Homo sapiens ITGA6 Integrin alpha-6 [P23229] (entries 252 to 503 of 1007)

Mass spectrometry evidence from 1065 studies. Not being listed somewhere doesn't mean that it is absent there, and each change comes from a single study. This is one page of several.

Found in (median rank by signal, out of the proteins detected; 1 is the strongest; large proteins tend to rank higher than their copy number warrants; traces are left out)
DLD-1 cells  #1100 of 3800 (9 studies, middle half 850 to 1400)
leukocytes  #520 of 880 (1 study)
triple-negative breast cancer cells  #840 of 2300 (1 study)
BPH1 cells  #710 of 1600 (1 study)
renal proximal tubular epithelial cells  #1500 of 7500 (1 study)
intracellular in epithelial cells (Pseudomonas aeruginosa with Homo sapiens)  #1200 of 4200 (1 study)
high-grade glioma  #1200 of 4600 (1 study)
iPSC-derived cardioids  #1200 of 4600 (1 study)
neuroblastoma cells  #510 of 800 (1 study)
SNU-387 cells  #1400 of 6300 (2 studies, 500 to 2400)
ascending colon  #860 of 2300 (1 study)
liver endothelial cells  #1700 of 8400 (1 study)
olfactory bulb  #1000 of 3000 (2 studies, 900 to 1100)
RH36 cells  #1200 of 4300 (1 study)
pancreatic stroma  #1300 of 5300 (1 study)
blood outgrowth endothelial cells  #1700 of 8300 (1 study)
A549-hACE2 cells (Homo sapiens with Severe acute respiratory syndrome coronavirus 2)  #1500 of 6700 (1 study)
pancreatic stellate cells  #1200 of 4200 (1 study)
colon cancer cells  #1500 of 6100 (1 study)
pancreatic neuroendocrine neoplasm  #1600 of 7000 (1 study)
OE33 cells  #1300 of 4600 (2 studies, 830 to 1700)
A549-hACE2 cells  #1500 of 6700 (1 study)
iPSC-derived midbrain progenitor cells  #1500 of 6700 (1 study)
MKN cells  #890 of 2200 (1 study)
MRC-5 cells  #1300 of 4700 (2 studies, 730 to 1900)
MDA-MB-415 cells  #1200 of 4000 (1 study)
embryoid bodies  #1600 of 7200 (1 study)
LOUCY cells  #1100 of 3600 (1 study)
tonsil  #1300 of 5000 (1 study)
PL45 cells  #960 of 2500 (1 study)
spleen  #1100 of 3200 (1 study)
SK-N-SH cells (Homo sapiens with West Nile virus)  #1100 of 3200 (1 study)
PSN1 cells  #1800 of 8900 (1 study)
induced hepatocytes  #1500 of 5900 (1 study)
BT-549 cells  #1600 of 7000 (3 studies, 1200 to 2100)
A549 cells (Homo sapiens with Human adenovirus C serotype 5)  #1500 of 5600 (1 study)
SK-MEL-2 cells  #1600 of 6600 (1 study)
A549 cells (Homo sapiens with Influenza A virus)  #1700 of 7100 (4 studies, 970 to 3100)
jejunal mucosa  #1600 of 6400 (1 study)
HPNE cells  #1400 of 4900 (1 study)
H460 cells  #1100 of 3000 (1 study)
terminal ileum  #780 of 1500 (1 study)
DAOY cells  #1500 of 5900 (2 studies, 1300 to 1800)
SK-N-SH cells (Homo sapiens with Japanese encephalitis virus)  #1100 of 3200 (1 study)
lung adenocarcinoma cells  #1700 of 7100 (2 studies, 810 to 2600)
pleura  #1500 of 5500 (1 study)
intestine  #990 of 2400 (2 studies, 980 to 990)
iPSC-derived myoblasts  #1500 of 5700 (1 study)
H9 embryonic stem cells  #1400 of 4600 (1 study)
HFFF2 cells  #1700 of 6700 (1 study)
MDA-MB-468 cells  #1600 of 6200 (4 studies, 1400 to 2300)
pheochromocytoma cells  #1200 of 3600 (1 study)
SK-N-SH cells  #1200 of 3300 (1 study)
BT-20 cells  #1600 of 6000 (2 studies, 1100 to 2100)
urinary bladder  #1100 of 3100 (2 studies, 640 to 1600)
SD-1 cells  #1600 of 5700 (1 study)
gingiva  #790 of 1400 (1 study)
RPTEC/TERT1 cells  #1200 of 3300 (2 studies, 720 to 1700)
MRC-5 cells (Homo sapiens with Simian adenovirus Y25 with Severe acute respiratory syndrome coronavirus 2)  #1600 of 5900 (1 study)
A375 cells  #1600 of 6000 (13 studies, middle half 940 to 2100)
monocyte-derived macrophages  #1500 of 5000 (6 studies, 630 to 3800)
choroid plexus organoids  #1700 of 6300 (1 study)
HCT-15 cells  #1600 of 5900 (2 studies, 1100 to 2200)
WI-38 cells  #1100 of 2500 (1 study)
CD34+ bone marrow cells  #1400 of 4100 (1 study)
HFF-1 cells (Homo sapiens with Human betaherpesvirus 5)  #1500 of 5100 (1 study)
hepatocyte-like cells  #1200 of 3300 (1 study)
ovarian clear cell carcinoma cells  #1700 of 6100 (1 study)
LNCaP AI cells  #1800 of 6700 (1 study)
A549 cells  #1700 of 6300 (26 studies, middle half 1500 to 2100)
prostate tumor orthograft (Homo sapiens with Mus musculus)  #1100 of 2700 (1 study)
memory T cells  #1600 of 5500 (1 study)
giant cell tumor of bone cells  #1800 of 7000 (1 study)
ES-2 cells  #1500 of 4800 (1 study)
NT2-D1 cells  #1500 of 4800 (1 study)
brainstem  #1400 of 4000 (1 study)
placenta  #980 of 2000 (2 studies, 240 to 1700)
PC-3 and PC-3M cells  #1100 of 2600 (1 study)
TIG-3 cells  #1800 of 6700 (1 study)
skin fibroblasts  #1500 of 4400 (7 studies, 980 to 4300)
right atrium  #1600 of 5200 (2 studies, 1500 to 1700)
HUVEC  #1800 of 6300 (6 studies, 400 to 2100)
lung microvascular endothelial cells  #1500 of 4600 (1 study)
glioblastoma cells  #1900 of 6800 (4 studies, 1400 to 5500)
visceral adipose tissue  #1100 of 2400 (2 studies, 950 to 1300)
D283 Med cells  #2300 of 9600 (1 study)
trophectoderm-like cells  #2200 of 8600 (1 study)
pancreatic cancer cells  #1800 of 6300 (3 studies, 1500 to 2000)
451Lu cells  #1500 of 4000 (1 study)
RD cells  #2100 of 7700 (2 studies, 1700 to 2400)
blood neutrophils  #1600 of 4300 (3 studies, 1500 to 2800)
KG-1a cells  #1800 of 6000 (1 study)
bone marrow plasma cells  #1600 of 4400 (2 studies)
lung  #1500 of 4000 (6 studies, 960 to 2500)
A549 cells (Homo sapiens with Influenza B virus)  #1800 of 5300 (1 study)
stem cell-derived islets  #1700 of 4700 (1 study)
iPSC-derived astrocytes  #2000 of 6800 (4 studies, 1000 to 4000)
left atrium  #1800 of 5300 (1 study)
rectal cancer  #1500 of 4000 (1 study)
Panc-1 cells  #2100 of 7200 (4 studies, 1600 to 2700)
skull bone marrow  #1600 of 4300 (1 study)
LNCaP cells  #1900 of 6100 (6 studies, 1500 to 3800)
iPSC-derived neuronal cells  #2100 of 7600 (1 study)
melanoma  #2100 of 7300 (3 studies, 1500 to 4100)
glioma stem cells  #2000 of 7000 (3 studies, 1600 to 3400)
pancreatic duct-like organoids  #1700 of 5200 (2 studies, 1600 to 1900)
osteosarcoma cells  #2100 of 7100 (1 study)
lung tumor  #1800 of 5700 (4 studies, 1200 to 2100)
naive T cells  #1800 of 5400 (1 study)
cerebral organoids  #1900 of 5700 (8 studies, middle half 1500 to 2500)
HFF-1 cells  #1700 of 4700 (4 studies, 930 to 2700)
seminal vesicle  #1100 of 1800 (1 study)
HLE-B3 cells  #1700 of 4600 (1 study)
prefrontal cortex  #2300 of 8500 (1 study)
293T cells  #2200 of 7600 (1 study)
induced neurons  #2200 of 7600 (3 studies, 1900 to 4700)
oral squamous cell carcinoma tissue  #1000 of 1700 (1 study)
paraganglioma  #1500 of 3500 (1 study)
PEER cells  #1500 of 3400 (1 study)
293T cells (Homo sapiens with Severe acute respiratory syndrome coronavirus 2)  #2200 of 7600 (1 study)
left ventricle  #1800 of 5000 (5 studies, 1100 to 2300)
motor cortex  #1400 of 3000 (1 study)
OVCAR-8 cells  #2100 of 6300 (2 studies, 610 to 3500)
HepG2 cells  #2000 of 6000 (20 studies, middle half 1400 to 2600)
SaOS-2 cells  #2200 of 7000 (1 study)
iPSC-derived neural cells  #2400 of 8300 (1 study)
testis  #2000 of 5700 (1 study)
H1975 cells  #1400 of 3000 (1 study)
U2OS cells  #2000 of 5400 (15 studies, middle half 1600 to 2300)
intrahepatic cholangiocarcinoma cell lines  #1400 of 2700 (1 study)
perirhinal cortex  #1900 of 4900 (1 study)
A549 cells (Homo sapiens with Severe acute respiratory syndrome coronavirus 2)  #1700 of 4100 (4 studies, 940 to 2400)
Caco-2 cells (Homo sapiens with Severe acute respiratory syndrome coronavirus 2)  #1900 of 5100 (4 studies, 1400 to 2600)
gingival crevicular fluid (Homo sapiens with microbial community)  #1300 of 2500 (1 study)
left ventricle myocardium  #1400 of 2700 (2 studies, 1100 to 1700)
muscle-tendon tissue  #1500 of 3000 (1 study)
meningioma  #1200 of 2100 (1 study)
thyroid gland  #1700 of 4100 (2 studies, 1300 to 2100)
22Rv1 cells  #1900 of 5000 (2 studies, 1100 to 2700)
U251 cells  #2000 of 5400 (3 studies, 850 to 3500)
cancer-associated fibroblasts  #2200 of 6700 (2 studies, 1400 to 3000)
Caco-2 cells  #1900 of 4900 (4 studies, 1300 to 2300)
NB4 cells  #2100 of 6000 (1 study)
myotubes  #1400 of 2500 (3 studies, 580 to 2700)
UM-UC-3 cells  #1800 of 4100 (2 studies, 720 to 2900)
vertebra  #2100 of 5700 (1 study)
MO3.13 cells  #1600 of 3200 (1 study)
iPS cells  #1700 of 3800 (4 studies, 1400 to 2300)
adrenal gland  #2300 of 6900 (2 studies, 2200 to 2500)
microglia  #2400 of 7200 (1 study)
trophectoderm stem cells  #1500 of 3000 (1 study)
Huh-7 Lunet cells  #1500 of 2700 (1 study)
right ventricle myocardium  #1400 of 2600 (1 study)
H4 cells  #2000 of 5100 (1 study)
decidua  #1200 of 1900 (1 study)
iPSC-derived cardiac cells  #2300 of 6800 (1 study)
IMR-90 cells  #2500 of 7500 (1 study)
DKFZ-BT66 cells  #2200 of 5700 (1 study)
HFFF-TERT fibroblasts (Homo sapiens with human cytomegalovirus)  #2200 of 5800 (1 study)
MIA PaCa-2 cells  #2100 of 5200 (6 studies, 380 to 4400)
RD cells (Homo sapiens with Enterovirus A71)  #1500 of 2600 (1 study)
meninges  #1500 of 2800 (2 studies, 1400 to 1600)
VCaP cells  #2300 of 6300 (2 studies, 1900 to 2700)
iPSC-derived macrophages  #2300 of 6400 (2 studies, 2100 to 2500)
HFFF2 cells (Homo sapiens with Human betaherpesvirus 5)  #2400 of 6800 (1 study)
pluripotent stem cells  #2200 of 5600 (1 study)
ChiPS4 cells  #1800 of 3900 (1 study)
coronary artery endothelial cells  #2000 of 4700 (3 studies, 650 to 2000)
dermal fibroblasts  #2200 of 5400 (8 studies, middle half 2000 to 2700)
fibroblasts  #2200 of 5700 (6 studies, 970 to 3500)
MAST109 cells  #2800 of 8700 (1 study)
SK-MEL-147 cells  #2700 of 8000 (1 study)
appendix  #1300 of 2000 (1 study)
A375R cells  #2300 of 5600 (1 study)
SK-HEP-1 cells  #1800 of 3600 (1 study)
iPSC-derived endothelial cells  #2500 of 6700 (1 study)
PLB-985 cells  #2400 of 5900 (1 study)
ovarian tumor  #2600 of 7300 (3 studies, 860 to 2800)
T47D cells  #2200 of 5200 (6 studies, 1600 to 4000)
colon submucosa/wall  #1700 of 3000 (1 study)
KGN cells  #2000 of 4100 (3 studies, 1600 to 2100)
hepatic progenitor cells  #1800 of 3400 (1 study)
neural stem cells  #2900 of 8400 (2 studies, 2800 to 2900)
MM6 cells  #2400 of 5900 (1 study)
differentiated neural progenitor cells  #2400 of 5900 (1 study)
skull  #2000 of 4200 (2 studies, 1900 to 2200)
NCI-H2030 cells  #2300 of 5600 (2 studies, 2000 to 2700)
AML blasts  #2200 of 5000 (1 study)
nasal epithelium ALI culture (Homo sapiens with Severe acute respiratory syndrome coronavirus 2)  #2100 of 4300 (1 study)
OCI-AML2 cells  #2500 of 6100 (1 study)
breast tumor  #2200 of 4700 (4 studies, 1000 to 3200)
LX-2 cells  #2700 of 7300 (2 studies, 2200 to 3200)
BT-474 cells  #2700 of 7300 (2 studies, 1700 to 3700)
H1688 cells  #1500 of 2200 (1 study)
PNT1A cells  #2300 of 5300 (1 study)
HMC3 cells  #2900 of 8100 (2 studies, 2300 to 3500)
brainstem organoids  #1800 of 3000 (1 study)
brain organoids (Homo sapiens with Oropouche virus)  #2300 of 5200 (1 study)
aortic valve  #2000 of 3800 (1 study)
white matter  #1900 of 3600 (3 studies, 1800 to 2100)
NCI-H838 cells  #1800 of 3100 (1 study)
nasal epithelium ALI culture  #2100 of 4300 (1 study)
medulloblastoma tumor  #3000 of 8300 (1 study)
myocardium  #1700 of 2800 (1 study)
monocytes  #1800 of 3000 (1 study)
germinal vesicle oocytes  #2500 of 6000 (1 study)
iPSC-derived cardiomyocyte differentiation culture  #2200 of 4400 (1 study)
mitral valve  #1800 of 3000 (1 study)
neural stem cell spheroids  #1700 of 2600 (1 study)
proximal tubular epithelial cells  #2600 of 6400 (1 study)
WM239A cells  #2800 of 7200 (1 study)
cortical organoids  #2300 of 4900 (3 studies, 1000 to 3900)
hTERT-BJ-5ta fibroblasts  #1600 of 2300 (1 study)
GAMG cells  #2900 of 7400 (1 study)
medulloblastoma  #2900 of 7700 (2 studies, 2900 to 3000)
MCF7 and T47D cells  #2900 of 7400 (1 study)
Huh1 cells  #2600 of 5900 (2 studies, 1700 to 3500)
NCI-H1975 cells  #2500 of 5500 (2 studies, 2100 to 3000)
heart  #2200 of 4300 (2 studies, 1800 to 2700)
A1847 cells  #2300 of 4400 (1 study)
prostate cancer organoids  #2900 of 7100 (1 study)
soleus muscle  #2100 of 3600 (1 study)
HEL92.1.7 cells  #2600 of 5800 (1 study)
pancreatic islets  #2400 of 4700 (3 studies, 540 to 3000)
SUM159PT cells  #2600 of 5600 (5 studies, 800 to 3500)
OCI cells  #1800 of 2600 (1 study)
hippocampus  #2300 of 4200 (1 study)
cerebral cortex  #2700 of 5600 (3 studies, 2100 to 3500)
COR-L24 cells  #3300 of 8500 (1 study)
brain  #2700 of 5700 (2 studies, 2600 to 2800)
frontal cortex  #2300 of 4100 (1 study)
pericytes (Homo sapiens with Severe acute respiratory syndrome coronavirus 2)  #2900 of 6500 (1 study)
iPSC-derived cardiomyocytes  #3400 of 8600 (2 studies, 3100 to 3600)
SF188 cells  #1900 of 2800 (1 study)
HEK293 cells  #3100 of 7100 (24 studies, middle half 1800 to 4000)
Hs 578T cells  #2700 of 5500 (1 study)
myoblasts  #2100 of 3400 (1 study)
entorhinal cortex  #2500 of 4800 (1 study)
ECRF24 cells  #2100 of 3300 (1 study)
pelvis  #2700 of 5400 (1 study)
myoblasts (Homo sapiens with Zika virus)  #2100 of 3300 (1 study)
pericytes (Homo sapiens with Human immunodeficiency virus 1 with Severe acute respiratory syndrome coronavirus 2)  #3000 of 6500 (1 study)
2102Ep cells  #2100 of 3200 (1 study)
osteoblasts  #3100 of 7100 (1 study)
kidney organoids  #2400 of 4200 (1 study)
neural progenitor cells  #3200 of 7500 (2 studies, 2700 to 3800)
U937 cells  #2700 of 5400 (4 studies, 1000 to 3200)
HD-MB03 cells  #2500 of 4300 (2 studies, 1900 to 3000)
teratoma  #2200 of 3400 (1 study)
MUTZ-3 cells  #2400 of 4200 (1 study)
carotid atherosclerotic plaque  #2500 of 4400 (1 study)
MCF7 cells  #3100 of 6700 (6 studies, 2100 to 5000)